Homo sapiens MARCO Macrophage receptor MARCO [Q9UEW3]

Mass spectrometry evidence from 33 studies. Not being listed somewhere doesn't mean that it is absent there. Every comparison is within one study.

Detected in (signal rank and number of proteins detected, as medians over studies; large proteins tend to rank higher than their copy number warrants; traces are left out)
bronchoalveolar lavage fluid; #580 of 1800 (3 studies, 360 to 860)
dermal interstitial fluid; #600 of 1300 (1 study)
blood plasma; #550 of 930 (3 studies, 540 to 810)
sonicate fluid; #960 of 2700 (1 study)
carotid artery; #1200 of 2200 (1 study)
metastatic pancreatic ductal adenocarcinoma tumor; #2800 of 7000 (1 study)
synovial membrane; #3100 of 7000 (1 study)
cultured adipocytes; #2900 of 6000 (1 study)
carotid atherosclerotic plaque; #2700 of 4400 (1 study)
aortic valve; #2600 of 3800 (1 study)
liver; #3000 of 4900 (9 studies, middle half 2700 to 3300)
liver spheroids; #3900 of 5900 (1 study)
adrenal gland; #4100 of 6300 (1 study)
pancreatic tumor; #4900 of 7600 (1 study)
liver metastasis; #4800 of 7000 (1 study)

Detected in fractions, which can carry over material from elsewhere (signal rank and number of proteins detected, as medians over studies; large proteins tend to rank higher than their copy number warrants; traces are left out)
blood plasma, depleted of abundant proteins; #550 of 2600 (2 studies, 520 to 590)

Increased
LPS (24 h) vs unstimulated — human iPSC-derived macrophages (KOLF2 line) differentiated in culture — 3.4-fold (n=3)
10 µM TCBPS vs DMSO (8 days) — in vitro differentiated human SGBS adipocytes — 1.8-fold (n=4)

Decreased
hepatocellular carcinoma tumor vs adjacent non-tumor tissue — liver tissue from patients with hepatocellular carcinoma — 5.9-fold (n=124)
hepatocellular carcinoma tumor vs adjacent non-tumorous liver — immune cell-depleted cell pellets (tumor, hepatocyte and stromal cells) from liver tissue of patients with hepatocellular carcinoma — 5.3-fold (n=29)
lung tumor vs normal tumor-adjacent tissue — lung tissue of non-small cell lung cancer patients — 2-fold (n=25)
large cell neuroendocrine carcinoma vs adenocarcinoma — early-stage non-small cell lung cancer tumours — 1.6-fold (n=10)
10 µM TBBPA vs DMSO (8 days) — in vitro differentiated human SGBS adipocytes — 2.5-fold (n=4)
10 µM TCBPA vs DMSO (8 days) — in vitro differentiated human SGBS adipocytes — 4.6-fold (n=4)
periprosthetic joint infection vs non-infectious arthroplasty failure — sonicate fluid from arthroplasty components removed at revision surgery from people — 2.4-fold (n=24)